Mrps15, Small ribosomal subunit protein uS15m, Mus musculus

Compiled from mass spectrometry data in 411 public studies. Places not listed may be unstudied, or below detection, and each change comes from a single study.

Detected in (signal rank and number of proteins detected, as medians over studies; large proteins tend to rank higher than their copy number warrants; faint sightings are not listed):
  colon epithelium (Mus musculus with Citrobacter rodentium); no. 820 of 6300 (1 study)
  primary neurons; no. 1500 of 9200 (1 study)
  hepatoma cells; no. 1400 of 8600 (1 study)
  muscle stem cells; no. 1300 of 6900 (1 study)
  heart left ventricle; no. 1100 of 4200 (5 studies, 780 to 1700)
  hepatocytes; no. 1100 of 4900 (4 studies, 940 to 2000)
  Th17 cells; no. 1300 of 6000 (1 study)
  cardiomyocytes; no. 1300 of 5800 (2 studies, 920 to 1600)
  MIN6 cells; no. 1500 of 8300 (1 study)
  B16-F10 cells; no. 1500 of 7400 (1 study)
  kidney tubules; no. 1500 of 6100 (2 studies, 1400 to 1600)
  gastric epithelial cells; no. 1300 of 4400 (1 study)
  J774A.1 cells; no. 1600 of 5900 (1 study)
  Hepa 1-6 cells; no. 1800 of 7800 (1 study)
  KP-1 cells; no. 1300 of 3600 (1 study)
  N9 microglia; no. 1700 of 6300 (1 study)
  diaphragm; no. 1700 of 6100 (1 study)
  E0771 cells; no. 1700 of 6000 (1 study)
  intestinal epithelial cells; no. 1900 of 7300 (1 study)
  NSC-34 cells; no. 1800 of 6300 (1 study)
  colon epithelial cells; no. 1500 of 4700 (5 studies, 1200 to 3200)
  left atrium; no. 1700 of 5300 (2 studies, 1500 to 1800)
  brown adipose tissue; no. 1600 of 4600 (9 studies, middle half 1100 to 1700)
  left ventricle; no. 1600 of 4700 (6 studies, 1200 to 2100)
  cultured hippocampal neurons; no. 1500 of 4400 (1 study)
  intestinal organoids; no. 1700 of 5300 (2 studies, 1700 to 1800)
  adipose tissue; no. 1900 of 6500 (1 study)
  cancer-associated fibroblasts; no. 1800 of 5500 (1 study)
  right ventricle; no. 1700 of 4800 (4 studies, 1200 to 1800)
  lymph node T cells; no. 2100 of 7000 (1 study)
  Neuro-2a cells; no. 2000 of 6900 (3 studies, 1700 to 2400)
  small intestine epithelium; no. 1600 of 4200 (2 studies)
  LLC cells; no. 1800 of 5500 (1 study)
  kidney; no. 1900 of 5900 (16 studies, middle half 1900 to 2400)
  right atrium; no. 1900 of 5500 (2 studies, 1700 to 2000)
  heart; no. 1700 of 4300 (24 studies, middle half 1400 to 1900)
  soleus muscle; no. 1800 of 4900 (4 studies, 1800 to 2500)
  Th2 cells; no. 2200 of 7200 (2 studies, 1900 to 2500)
  skeletal muscle fibers; no. 1100 of 1800 (1 study)
  bone marrow inflammatory monocytes; no. 2200 of 6700 (1 study)
  fibroblasts; no. 2100 of 6400 (2 studies, 2100 to 2200)
  hematopoietic progenitor cells; no. 2200 of 6600 (1 study)
  MEF cells; no. 1900 of 5100 (1 study)
  pancreatic cancer organoids; no. 1900 of 5100 (1 study)
  neuroblastoma tumor; no. 2500 of 8200 (2 studies, 2000 to 3000)
  BMA3.1A7 cells; no. 2100 of 5500 (1 study)
  B16 cells; no. 2100 of 5600 (1 study)
  KPK cells; no. 1700 of 3700 (1 study)
  intestinal crypts; no. 1700 of 3800 (2 studies, 1700 to 1800)
  osteoclasts; no. 1700 of 3400 (1 study)
  large intestine; no. 2500 of 7300 (1 study)
  liver; no. 2100 of 5400 (58 studies, middle half 1800 to 2700)
  jejunum; no. 2400 of 6700 (2 studies)
  immortalized bone marrow-derived macrophages; no. 2200 of 5400 (2 studies, 1400 to 2900)
  C2C12 myotubes; no. 2200 of 5300 (2 studies, 1300 to 3100)
  liver-recruited macrophages; no. 2100 of 4600 (1 study)
  CD8+ T cells; no. 2500 of 6700 (11 studies, middle half 2200 to 2800)
  pluripotent stem cells; no. 2600 of 7000 (1 study)
  B cells; no. 2400 of 6000 (3 studies, 2200 to 3700)
  primary hepatocytes; no. 2200 of 4900 (2 studies, 2100 to 2300)
  heart infarct border zone; no. 1700 of 2900 (1 study)
  NIH-3T3 cells; no. 2400 of 5700 (5 studies, 1300 to 3800)
  primary myoblasts; no. 2300 of 5000 (2 studies, 1600 to 3000)
  gonadal white adipocytes; no. 2800 of 7600 (1 study)
  muscle-tendon junction; no. 1900 of 3400 (1 study)
  mIMCD-3 cells; no. 2300 of 5100 (2 studies, 2200 to 2300)
  small intestine; no. 2500 of 6000 (2 studies, 2400 to 2600)
  colon; no. 2900 of 8200 (4 studies, 1400 to 4900)
  tibialis anterior muscle; no. 1800 of 3000 (1 study)
  spinal cord neural stem cells; no. 2400 of 5400 (1 study)
  Hoxb8-derived macrophages; no. 2300 of 5100 (2 studies, 2300 to 2400)
  ML-1 cells; no. 2700 of 7000 (1 study)
  neural stem cells; no. 2600 of 6500 (2 studies, 2200 to 3100)
  embryonic stem cells; no. 2400 of 5100 (22 studies, middle half 1900 to 2900)
  spinal cord; no. 2500 of 5300 (2 studies, 1600 to 3400)
  embryonic fibroblasts; no. 2700 of 6400 (18 studies, middle half 2200 to 3400)
  skeletal muscle; no. 2100 of 3700 (8 studies, middle half 1400 to 2500)
  LM3 cells; no. 2600 of 5800 (1 study)
  AML12 cells; no. 2700 of 5800 (2 studies, 2500 to 2800)
  forebrain excitatory neurons; no. 2400 of 4700 (1 study)
  CD4+ T cells; no. 3000 of 7100 (6 studies, 1800 to 4100)
  cerebral cortex; no. 2900 of 6900 (4 studies, 2700 to 3700)
  C2C12 cells; no. 2800 of 6100 (2 studies, 2600 to 2900)
  preCFU-E bone marrow progenitors; no. 2400 of 4400 (1 study)
  intestine; no. 3100 of 7600 (3 studies, 2600 to 4400)
  T cells; no. 2800 of 6100 (3 studies, 1900 to 3300)
  preosteoclasts; no. 2700 of 5600 (1 study)
  blood progenitor cells; no. 3300 of 8300 (1 study)
  spinal cord stem cell cultures; no. 2500 of 4900 (1 study)
  glomerulus; no. 2400 of 4200 (3 studies, 1400 to 2600)
  Y1 cells; no. 2100 of 3400 (1 study)
  podocytes; no. 3100 of 7400 (1 study)
  gonadal adipose tissue; no. 2900 of 6400 (1 study)
  GT1-7 cells; no. 2200 of 3700 (1 study)
  pancreatic cancer cells; no. 3100 of 7100 (1 study)
  T-cell blasts; no. 2400 of 4100 (1 study)
  muscle; no. 2200 of 3500 (1 study)
  BV-2 cells; no. 2900 of 6200 (3 studies, 2500 to 3100)
  cortical neurons; no. 2900 of 5800 (6 studies, 1600 to 4500)
  dorsal root ganglion; no. 3400 of 7900 (3 studies, 2800 to 3400)
  embryo head; no. 3300 of 7400 (1 study)
  iKras PDAC cells; no. 2800 of 5100 (1 study)
  RAW264.7 cells; no. 2800 of 5300 (3 studies, 1600 to 2900)
  striatum; no. 3400 of 7800 (3 studies, 2700 to 3700)
  tenocytes; no. 3100 of 6200 (1 study)
  thymus; no. 3500 of 7900 (2 studies, 3400 to 3500)
  stomach; no. 3500 of 7700 (3 studies, 2900 to 3600)
  pancreas; no. 3400 of 7400 (2 studies, 3200 to 3600)
  glomeruli; no. 4000 of 9700 (1 study)
  immortalized macrophages; no. 2900 of 4900 (1 study)
  gastruloids; no. 2900 of 5000 (1 study)
  visceral adipose tissue; no. 3300 of 6400 (2 studies, 2500 to 4100)
  cortical astrocytes; no. 3300 of 6500 (1 study)
  epididymal white adipose tissue; no. 3100 of 5500 (2 studies, 2200 to 3900)
  cultured microglia; no. 3500 of 7000 (1 study)
  ovary; no. 3700 of 7900 (1 study)
  brain; no. 3400 of 6600 (21 studies, middle half 3000 to 3800)
  inhibitory forebrain neurons; no. 2600 of 3800 (1 study)
  subcutaneous adipose tissue; no. 3900 of 8700 (1 study)
  cytotoxic T cells; no. 3400 of 6600 (5 studies, 2900 to 3900)
  IMG microglial cells; no. 3700 of 7700 (2 studies, 3600 to 3800)
  hippocampus; no. 3300 of 6300 (12 studies, middle half 2800 to 4200)
  reprogrammed hepatocytes; no. 2600 of 3800 (1 study)
  neural retina; no. 3300 of 6200 (2 studies, 3300 to 3400)
  forebrain; no. 3700 of 7600 (1 study)
  activated splenocytes; no. 3000 of 5000 (1 study)
  naive CD8+ T cells; no. 2900 of 4700 (2 studies, 2900 to 3000)
  cecum; no. 2800 of 4200 (1 study)
  gastrocnemius muscle; no. 2900 of 4700 (2 studies, 2700 to 3200)
  Paneth cells; no. 2900 of 4600 (1 study)
  blastocyst; no. 3000 of 5100 (2 studies, 2700 to 3400)
  cortical neurons (Mus musculus with West Nile virus); no. 3000 of 4800 (1 study)
  anterior presomitic mesoderm; no. 3700 of 7500 (1 study)
  hippocampal neurons; no. 3700 of 7300 (2 studies, 2800 to 4500)
  spleen; no. 3900 of 8100 (7 studies, 3000 to 5800)
  CGR8 cells; no. 3400 of 6000 (1 study)
  activated CD4+ T cells; no. 2900 of 4400 (1 study)
  spleen B cells; no. 3400 of 5900 (2 studies, 3200 to 3500)
  Hoxb8 progenitor cells; no. 3000 of 4800 (1 study)
  cerebellum; no. 3500 of 6000 (5 studies, 1300 to 4000)
  activated B cells; no. 3900 of 7800 (2 studies, 2800 to 5100)
  proximal colon; no. 3500 of 5900 (1 study)
  retina; no. 3500 of 6100 (3 studies, 2500 to 4700)
  thalamus; no. 4300 of 8800 (1 study)
  distal colon; no. 3500 of 6000 (1 study)
  peritoneal exudate cells; no. 3200 of 4700 (1 study)
  Paneth cells (Mus musculus with Salmonella enterica); no. 3100 of 4600 (1 study)
  somites; no. 4000 of 7500 (1 study)
  embryo; no. 3500 of 5700 (1 study)
  prefrontal cortex; no. 3600 of 6200 (3 studies, 2700 to 3900)
  nucleus accumbens; no. 3400 of 5400 (1 study)
  splenic red pulp macrophages; no. 3700 of 6400 (1 study)
  spermatogonia; no. 3600 of 5900 (2 studies, 2800 to 4300)
  lung tumor; no. 3500 of 5500 (1 study)
  Ba/F3 cells; no. 3600 of 5700 (1 study)
  posterior presomitic mesoderm; no. 4100 of 7400 (1 study)
  bEnd.3 cells; no. 3500 of 5600 (1 study)
  bone marrow-derived macrophages; no. 3800 of 6300 (5 studies, 2900 to 4000)
  cardiac outflow tract; no. 3800 of 6200 (1 study)
  pancreatic epithelial cells; no. 3500 of 5400 (1 study)
  head; no. 3700 of 5800 (1 study)
  brain endothelial cells; no. 3900 of 6400 (2 studies, 3200 to 4600)
  hypothalamus; no. 4100 of 7100 (2 studies, 3500 to 4700)
  subcutaneous white adipose tissue; no. 4100 of 7100 (2 studies, 2900 to 5300)
  ileum; no. 3800 of 6100 (1 study)
  microglia; no. 4400 of 8000 (2 studies, 3900 to 4900)
  MutuDC cells; no. 4000 of 6400 (1 study)
  bone marrow; no. 4500 of 7600 (2 studies, 3900 to 5000)
  paw skin; no. 4300 of 6900 (2 studies, 4200 to 4300)
  testis; no. 4700 of 8400 (3 studies, 3200 to 5500)
  kidney glomerulus; no. 4800 of 8800 (1 study)
  small cell lung cancer cells; no. 4000 of 5700 (1 study)
  round spermatids; no. 4500 of 7000 (1 study)
  pancreatic islets; no. 4900 of 8500 (2 studies, 4700 to 5200)
  sciatic nerve; no. 4400 of 6700 (2 studies, 4200 to 4700)
  spermatocytes; no. 4600 of 7000 (1 study)
  peritoneal macrophages; no. 4600 of 6800 (1 study)
  lung; no. 5000 of 7900 (3 studies, 4300 to 5300)
  lung fibroblasts; no. 4900 of 7100 (1 study)
  thoracic aorta; no. 5400 of 7900 (1 study)
  spinal cord macrophages; no. 5700 of 8400 (1 study)

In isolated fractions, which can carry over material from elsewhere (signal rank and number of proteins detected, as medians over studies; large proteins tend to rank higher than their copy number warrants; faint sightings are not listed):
  brown adipose tissue, mitochondria; no. 390 of 4300 (1 study)
  brown adipocytes, mitochondria; no. 400 of 3200 (1 study)
  heart, mitochondria; no. 410 of 1500 (4 studies, 270 to 430)
  hepatic stellate cells, membranes; no. 760 of 3900 (1 study)
  neocortex, 80S ribosomes; no. 590 of 2200 (1 study)
  liver, mitochondria; no. 560 of 2000 (1 study)
  heart left ventricle, soluble fraction; no. 830 of 3800 (1 study)
  embryonic stem cells, nucleus; no. 1400 of 6700 (1 study)
  bone marrow, membranes; no. 1700 of 8500 (1 study)
  small intestinal epithelial cells, membranes; no. 1700 of 6400 (1 study)

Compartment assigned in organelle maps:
  mitochondrion; cortical neurons, primary neurons, liver, E14TG2a cells

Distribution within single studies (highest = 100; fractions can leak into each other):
  kidney 100, lung 18, thymus 13, spleen 7
  BV-2 cells 100, cultured microglia 73, microglia 14
  kidney 100, liver 91, brain 48
  heart 100, kidney 88, liver 69, skeletal muscle 51, down to lung 15
  fractions of 4T1 cells: motile vesicles 100, blebbisomes 53, 2800 g pellet 20, large extracellular vesicles 5, down to small extracellular vesicles 1

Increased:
  LPS + IL-4 stimulation vs naive — primary B cells from mouse lymph nodes, activated in culture — 1.6x (n=3)
  activated vs naive — primary B cells from mouse lymph nodes — 2.2x (n=3)
  LPS and IL-4 (24 h) vs naive — CD19+ B cells sorted from lymph nodes of adult C57BL/6 mice — 2.1x (n=3)
  anti-CD40 (40 h) vs naive — B cells purified from lymph nodes of adult C57BL/6 mice — 2.3x (n=3)
  anti-CD40 + IL-4 (40 h) vs naive — B cells purified from lymph nodes of adult C57BL/6 mice — 2.7x (n=3)
  anti-IgM (40 h) vs naive — B cells purified from lymph nodes of adult C57BL/6 mice — 3.4x (n=3)
  anti-IgM + anti-CD40 (40 h) vs naive — B cells purified from lymph nodes of adult C57BL/6 mice — 3.6x (n=3); this study has 2 more such comparisons
  voluntary wheel running vs sedentary, male mice at ZT4 — biceps femoris muscle of young mice — 2.5x (n=3)
  blastocyst vs full-grown oocyte — blastocysts from C57BL/6J female x PWK/PhJ male mice, cultured in vitro from 8-cell embryos vs full-grown oocytes of C57BL/6J female mice — quantified only in Blastocyst (n=2)
  CYLD-deficient vs wild-type, day 3 of reprogramming — mouse embryonic fibroblasts and early iPSC colonies during reprogramming with Yamanaka factors — 1.6x (n=3)
  CYLD-deficient vs wild-type, day 4 of reprogramming — mouse embryonic fibroblasts and early iPSC colonies during reprogramming with Yamanaka factors — 1.5x (n=3)
  Clpp knockout plus Lonp1 knockdown vs control — immortalized mouse embryonic fibroblasts — quantified only in CLPP KO + LONP1 KD (n=3)
  Lonp1 siRNA knockdown vs non-targeting siRNA, both in Clpp knockout cells — immortalized mouse embryonic fibroblasts — quantified only in CLPP KO + LONP1 KD (n=3)
  COX10 knockout vs wild type — gastrocnemius muscle of adult male mice — 2.4x (n=3)
  Mterf4 knockout vs control — Percoll-purified mitochondria from hearts of mice — 2.6x (n=4)
  Lrpprc knockout vs control — Percoll-purified mitochondria from hearts of mice — 2.4x (n=3)
  Lrpprc knockout vs control at 7 weeks of age — Percoll-purified mitochondria from hearts of mice — 1.7x (n=4)
  cardiomyocyte Rhot1/2 knockout vs control, at 4 weeks of age — left ventricular heart tissue of mice with cardiomyocyte-selective Rhot1/2 deletion or controls — 1.6x (n=6)
  lanifibranor (30 mg/kg, 21 days) vs vehicle — liver of female Lal-/- (lysosomal acid lipase-deficient) mice — 2x (n=4)
  liver-specific Lonp1 knockout vs wild type — liver of mice — 1.7x (n=3)
  tirapazamine-resistant subline (kept in 5 µM tirapazamine) vs parental line — mouse MH22a hepatoma cells — 1.3x (n=3)
  24 h activation with anti-CD3/CD28 vs resting, young mice — naive CD4+ T cells purified from spleens of mice — 3.4x (n=3)
  postnatal day 5 vs day 2 — oocytes isolated from mouse ovaries — 1.7x (n=6)
  24 h 2D culture of primary hepatocytes vs whole liver — primary hepatocytes isolated from liver of adult male C57BL/6NTac mice and 2D-cultured vs liver of adult male C57BL/6NTac mice — 3.2x (n=8)
  cold (5 °C) vs thermoneutral (30 °C), 3 weeks — subcutaneous white adipose tissue of male C57BL/6J mice — 2.6x (n=5)

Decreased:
  Usp30 knockout vs wild type, IL-2 maintained — in vitro activated cytotoxic T lymphocytes from mouse, maintained in IL-2 — 7.1x (n=4)
  Usp30 knockout vs wild type, both restimulated with anti-CD3 for 4.5 h — in vitro activated cytotoxic T lymphocytes from mouse, maintained in IL-2 — 6.1x (n=4)
  Usp30 knockout vs wild type, both restimulated with anti-CD3 for 4.5 h plus cycloheximide — in vitro activated cytotoxic T lymphocytes from mouse, maintained in IL-2 — 7.7x (n=4)
  1.5 mM IMT (48 h) vs untreated control — mouse embryonic fibroblasts — 4.2x (n=4)
  medium from Atg7 knockout adipocytes vs medium from wild type adipocytes, both on high-fat diet — medium conditioned for 24 h by gonadal white adipose tissue adipocytes from high-fat-diet-fed mice — 1.5x (n=4)
  Ssbp1 knockout vs control — ultrapure mitochondria isolated from hearts of 17-week-old mice — 2x (n=5)
  Polrmt knockout vs control — Percoll-purified mitochondria from hearts of mice — 11x (n=9)
  Twnk knockout vs control — Percoll-purified mitochondria from hearts of mice — 3.6x (n=3)
  AAV wild-type Rbm20 vs PBS, in wild-type mice — hearts of mice — 1.3x (n=4)
  Pam3CSK4 priming then transfected lipid IVa vs untreated — immortalized bone-marrow-derived macrophages from mice — 1.8x (n=3)
  IMT vs vehicle, both on a chow diet — liver tissue of adult male C57BL/6N mice on a chow diet — 3.3x (n=3)
  IMT vs vehicle, both on a high-fat diet — liver tissue of adult male C57BL/6N mice on a high-fat diet — 3.4x (n=3)
  IMT vs vehicle, both on a chow diet — ultrapure mitochondria isolated from liver of adult male C57BL/6N mice on a chow diet — 3.6x (n=3)
  IMT vs vehicle, both on a high-fat diet — ultrapure mitochondria isolated from liver of adult male C57BL/6N mice on a high-fat diet — 4.9x (n=3)
  IgE and IL-4 vs untreated — cultured primary mouse mast cells — 2.3x (n=4)
  IgE, IL-4 and IL-33 vs untreated — cultured primary mouse mast cells — 1.7x (n=4)
  E17 vs E15.5 — polysome fraction from neocortex of CD-1 mice — 1.7x (n=3)
  postnatal day 10 vs day 5 — oocytes isolated from mouse ovaries — 1.7x (n=6)
  postnatal day 15 vs day 10 — oocytes isolated from mouse ovaries — 3x (n=6)
  Pkp2 conditional knockout vs control — right ventricle of mice — 1.4x (n=5)
  CAG-TFAM overexpression vs control — skeletal muscle of C57BL/6N mice — 4x (n=4)

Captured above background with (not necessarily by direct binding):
  UV cross-linked vs non-cross-linked, wild type — RNA-bound peptides from brain cells of 12-week-old wild-type and R6/2 Huntington's disease model mice — quantified only in WT UV (n=5)
  UV cross-linked vs non-cross-linked, R6/2 model — RNA-bound peptides from brain cells of 12-week-old wild-type and R6/2 Huntington's disease model mice — quantified only in HD UV (n=5)
  Mta3-FLAG pull-down vs untagged control pull-down — anti-FLAG pull-downs from nuclear extracts of mouse E14 embryonic stem cells — 2.1x (n=3, technical repeats)
  Tfam-FLAG vs wild-type anti-FLAG pull-down, high-salt buffer — anti-FLAG pull-downs from crude mitochondria of heart of 13-week-old mice — quantified only in FLAG high salt (n=4)

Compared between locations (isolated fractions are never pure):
  MoVes vs small EVs — extracellular vesicles from mouse 4T1 breast cancer cells — 310x higher (n=3)
  MoVes vs large EVs — extracellular vesicles from mouse 4T1 breast cancer cells — 18x higher (n=3)
  kidney vs brain — Mus musculus — 2.1x higher (n=2)
  left atrium vs left ventricle — heart tissue of mice — 1.7x lower (n=3)
  liver vs brain — Mus musculus — 1.9x higher (n=2)
  lung vs kidney — Mus musculus — 5.6x lower (n=3)
  lung vs liver, ZT10 — Mus musculus nuclear extract — 4.8x lower (n=3)
  preCFU-E vs preMegE, both wild type — Mus musculus — 1.6x higher (n=3)
  epithelial cell-enriched fraction vs whole jejunum tissue — Mus musculus — 1.8x higher (n=9)
  tendon vs central muscle — soleus muscle of mice, dissected into parts — 6x lower (n=4)